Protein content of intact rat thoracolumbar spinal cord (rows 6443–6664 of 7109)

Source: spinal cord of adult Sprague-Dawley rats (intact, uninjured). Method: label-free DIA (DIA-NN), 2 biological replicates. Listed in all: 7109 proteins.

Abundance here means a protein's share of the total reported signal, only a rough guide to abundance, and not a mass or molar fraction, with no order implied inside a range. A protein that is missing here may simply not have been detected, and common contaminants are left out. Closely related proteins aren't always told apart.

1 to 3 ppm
Symbol,Name
AABR07065782.1,Ig-like domain-containing protein
AABR07065814.2,Ig-like domain-containing protein
Abcc3,ATP-binding cassette sub-family C member 3
Abhd5,1-acylglycerol-3-phosphate O-acyltransferase ABHD5
Acot3,Acyl-CoA thioesterase 3
Adgrb2,Adhesion G protein-coupled receptor B2
Adgrb3,Adhesion G protein-coupled receptor B3
Ang2,Angiogenin ribonuclease 2
Apobr,Apolipoprotein B receptor
Asnsd1,Asparagine synthetase domain-containing protein 1
Atp11b,Phospholipid-transporting ATPase
Atxn1l,Ataxin 1 like
B4galnt1,"Beta-1,4 N-acetylgalactosaminyltransferase 1"
Bin2,Bridging integrator 2
Bloc1s6,Biogenesis of lysosome-related organelles complex 1 subunit 6
Bod1l1,Biorientation of chromosomes in cell division 1-like 1
Bud31,Protein BUD31 homolog
C1qa,Complement C1q subcomponent subunit A
C2h1orf52,Similar to human chromosome 1 open reading frame 52
C4bpb,C4b-binding protein beta chain
Cand2,Cullin-associated and neddylation-dissociated 2 (putative)
Car7,Carbonic anhydrase
Card19,Caspase recruitment domain-containing protein 19
Ccdc134,Coiled-coil domain-containing protein 134
Ccdc88c,Coiled-coil domain containing 88C
Cd74,H-2 class II histocompatibility antigen gamma chain
Cdc42se1,CDC42 small effector protein 1
Cds1,Phosphatidate cytidylyltransferase 1
Celf4,CUGBP Elav-like family member 4
Cfhr1,Complement factor H-related 1
Chchd7,Coiled-coil-helix-coiled-coil-helix domain-containing protein 7
Cherp,Calcium homeostasis endoplasmic reticulum protein
Cpne8,Copine-8
Cryba2,Beta-crystallin A2
Ctsc,Dipeptidyl peptidase 1
Cul7,Cullin-7
Cyct,"Cytochrome c, testis-specific"
Cyp2d5,unspecific monooxygenase
Ddrgk1,DDRGK domain-containing protein 1
Dkc1,H/ACA ribonucleoprotein complex subunit DKC1
Dmac2,Distal membrane-arm assembly complex protein 2
Dock8,Dedicator of cytokinesis 8
Dph2,2-(3-amino-3-carboxypropyl)histidine synthase subunit 2
Dvl1,Segment polarity protein dishevelled homolog DVL-1
Eci3,Enoyl-Coenzyme A delta isomerase 3
Eif1,Eukaryotic translation initiation factor 1
Elmo3,Engulfment and cell motility protein 3
Eloa,Elongin-A
Elovl5,Very long chain fatty acid elongase 5
ENSRNOG00000070192,Ig-like domain-containing protein
ENSRNOG00000070816,Ig-like domain-containing protein
Entpd6,Ectonucleoside triphosphate diphosphohydrolase 6
Eppk1,Epiplakin
Erbb3,Receptor protein-tyrosine kinase
Erbb4,Receptor tyrosine-protein kinase erbB-4
Exosc6,Exosome complex component MTR3
Fbxl4,F-box/LRR-repeat protein 4
Ferry3,FERRY endosomal RAB5 effector complex subunit 3
Fhl2,Four and a half LIM domains protein 2
Gas2l3,Growth arrest-specific 2 like 3
Gatc,"Glutamyl-tRNA(Gln) amidotransferase subunit C, mitochondrial"
Get1,Guided entry of tail-anchored proteins factor 1
Ggh,Gamma-glutamyl hydrolase
Gkap1,G kinase-anchoring protein 1
Glod5,Glyoxalase domain-containing protein 5
Golph3l,Golgi phosphoprotein 3-like
Gp9,Glycoprotein 9
Gpat4,Glycerol-3-phosphate acyltransferase 4
Gpc6,Glypican 6
Gpkow,G-patch domain and KOW motifs-containing protein
Grm8,Glutamate metabotropic receptor 8
Haus6,HAUS augmin like complex subunit 6
Haus7,"HAUS augmin-like complex, subunit 7"
Hgfac,Hepatocyte growth factor activator
Hykk,Hydroxylysine kinase
Ift27,Intraflagellar transport protein 27 homolog
Igsf21,Immunoglobulin superfamily member 21
Inmt,Indolethylamine N-methyltransferase
Kcnab1,Voltage-gated potassium channel subunit beta-1
Kctd21,Potassium channel tetramerization domain containing 21
Kctd7,BTB/POZ domain-containing protein KCTD7
Kit,Mast/stem cell growth factor receptor
Lgals3bp,Galectin-3-binding protein
Lsm14a,LSM14A mRNA processing body assembly factor
Luc7l3,Luc7-like protein
Lynx1,Ly-6/neurotoxin-like protein 1
Map2k5,Dual specificity mitogen-activated protein kinase kinase 5
Mapkap1,Target of rapamycin complex 2 subunit MAPKAP1
Mbnl2,Muscleblind-like protein 2
Mdk,Midkine
Megf9,Multiple epidermal growth factor-like domains protein 9
Mettl5,Methyltransferase-like protein 5
Mettl9,"Methyltransferase 9, His-X-His N1(pi)-histidine"
Mfsd3,Major facilitator superfamily domain-containing protein 3
Mgam,"Sucrase-isomaltase, intestinal"
Mif4gd,MIF4G domain-containing protein
Mlkl,Mixed lineage kinase domain-like protein
Mmp2,72 kDa type IV collagenase
Mocs2,Molybdopterin synthase catalytic subunit
Morf4l2,Mortality factor 4-like protein 2
Mrpl20,Large ribosomal subunit protein bL20m
Mrpl21,Large ribosomal subunit protein bL21m
Mrps16,Small ribosomal subunit protein bS16m
Mrps7,Small ribosomal subunit protein uS7m
Msi2,RNA-binding protein Musashi homolog 2
Mt1,Metallothionein-1
Myh3,Myosin-3
Naa38,"N-alpha-acetyltransferase 38, NatC auxiliary subunit"
Ncbp2,Nuclear cap-binding protein subunit 2
Nccrp1,F-box only protein 50
Ncoa1,Nuclear receptor coactivator
Ncstn,Nicastrin
Nde1,Nuclear distribution protein nudE homolog 1
Ndst1,Bifunctional heparan sulfate N-deacetylase/N-sulfotransferase 1
Nfyc,Nuclear transcription factor Y subunit gamma
Ngef,Ephexin-1
Nmnat1,Nicotinamide-nucleotide adenylyltransferase
Npr1,Atrial natriuretic peptide receptor 1
Nptx2,Neuronal pentraxin-2
Nrp1,Neuropilin-1
Nudt8,Nudix hydrolase 8
Oaf,Out at first protein homolog
Ocln,Occludin
Ogfod3,2-oxoglutarate and iron-dependent oxygenase domain-containing protein 3
Ogfrl1,Opioid growth factor receptor-like protein 1
Omd,Osteomodulin
Paqr8,Progestin and adipoQ receptor family member 8
Pawr,Pro-apoptotic WT1 regulator
Pcdh10,Protocadherin 10
Pde4dip,Phosphodiesterase 4D interacting protein
Pecam1,Platelet endothelial cell adhesion molecule
Peg3,Paternally-expressed gene 3 protein
Pelp1,"Proline-, glutamic acid- and leucine-rich protein 1"
Phax,Phosphorylated adapter RNA export protein
Pitpnm3,Membrane-associated phosphatidylinositol transfer protein 3
Plcxd2,"Phosphatidylinositol-specific phospholipase C, X domain containing 2"
Pltp,Phospholipid transfer protein
Pnma2,PNMA family member 2
Pnmt,Phenylethanolamine N-methyltransferase
Pofut2,GDP-fucose protein O-fucosyltransferase 2
Polr1c,DNA-directed RNA polymerases I and III subunit RPAC1
Polr2a,DNA-directed RNA polymerase subunit
Polr2h,"DNA-directed RNA polymerases I, II, and III subunit RPABC3"
Ppil4,Peptidyl-prolyl cis-trans isomerase
Ppp2r2b,Serine/threonine-protein phosphatase 2A 55 kDa regulatory subunit B beta isoform
Ppp4r3a,SMEK homolog 1
Pqbp1,Polyglutamine-binding protein 1
Prpf38a,Pre-mRNA-splicing factor 38B
Rab33a,"RAB33A, member RAS oncogene family"
Rab39a,"RAB39A, member RAS oncogene family"
Ralgdsl2,Ral guanine nucleotide dissociation stimulator-like 2
Rasa4,RAS p21 protein activator 4
Rc3h1,RING-type E3 ubiquitin transferase
Rcsd1,RCSD domain containing 1
Reln,Reelin
Retnlg,Resistin-like gamma
Rffl,E3 ubiquitin-protein ligase rififylin
Rhbdl3,Rhomboid-related protein 3
Ripk2,Receptor-interacting serine/threonine-protein kinase 2
Rpl10-ps14,"Ribosomal protein L10, pseudogene 14"
Rpl37a,Large ribosomal subunit protein eL43
RT1-Bb,"Rano class II histocompatibility antigen, B-1 beta chain"
RT1-CE10,"RT1 class Ia, locus A1"
S100a3,Protein S100-A3
S100g,Protein S100-G
Samd9,Sterile alpha motif domain containing 9
Scap,Sterol regulatory element-binding protein cleavage-activating protein
Scarf2,"Scavenger receptor class F, member 2"
Scgn,Secretagogin
Scube1,"Signal peptide, CUB and EGF-like domain-containing protein 1"
Selenoi,Ethanolaminephosphotransferase 1
Sema4c,Semaphorin 4C
Slc12a4,Solute carrier family 12 member 4
Slc23a2,Solute carrier family 23 member 2
Slc25a42,Mitochondrial coenzyme A transporter SLC25A42
Slc2a5,"Solute carrier family 2, facilitated glucose transporter member 5"
Slc35b2,Adenosine 3'-phospho 5'-phosphosulfate transporter 1
Slc35e1,Solute carrier family 35 member E1
Slc4a1ap,Solute carrier family 4 member 1 adaptor protein
Slc5a6,Sodium-dependent multivitamin transporter
Slc6a20,Sodium- and chloride-dependent transporter XTRP3
Slc7a6os,Probable RNA polymerase II nuclear localization protein SLC7A6OS
Slco3a1,Solute carrier organic anion transporter family member 3A1
Smg9,Nonsense-mediated mRNA decay factor SMG9
Snap23,Synaptosomal-associated protein 23
Spryd7,SPRY domain-containing protein 7
Srek1,Splicing regulatory glutamine/lysine-rich protein 1
Srsf2,Serine/arginine-rich splicing factor 2
Sspn,Sarcospan
Stard3nl,STARD3 N-terminal like
Stard4,StAR-related lipid transfer domain containing 4
Stfa2l3,Stefin A2-like 3
Ston1,Stonin-1
Stxbp2,Syntaxin-binding protein 2
Sumf1,Sulfatase modifying factor 1
Syvn1,E3 ubiquitin-protein ligase synoviolin
Tbxas1,Thromboxane-A synthase
Tceal1,Transcription elongation factor A protein-like 1
Tdrp,Testis development-related protein
Tefm,"Transcription elongation factor, mitochondrial"
Thap4,Peroxynitrite isomerase THAP4
Thsd4,Thrombospondin type-1 domain-containing protein 4
Timp1,Metalloproteinase inhibitor 1
Timp2,Metalloproteinase inhibitor 2
Tle5,TLE family member 5
Tmem41b,Transmembrane protein 41B
Tmem9,Transmembrane protein 9
Tox4,TOX high mobility group box family member 4
Tprn,Taperin
Tyw1,tRNA 4-demethylwyosine synthase (AdoMet-dependent)
Ubtd2,Ubiquitin domain containing 2
Uqcc4,Ubiquinol-cytochrome c reductase complex assembly factor 4
Usp30,Ubiquitin carboxyl-terminal hydrolase 30
Usp6nl,USP6 N-terminal-like protein
Vps9d1,VPS9 domain containing 1
Wipi1,WD repeat domain phosphoinositide-interacting protein 1
Xaf1,XIAP associated factor 1
Yipf5,Protein YIPF5
Ythdf1,YTH domain-containing family protein
Zbtb7a,Zinc finger and BTB domain-containing protein 7A
Zdhhc14,Palmitoyltransferase
Zdhhc3,Palmitoyltransferase ZDHHC3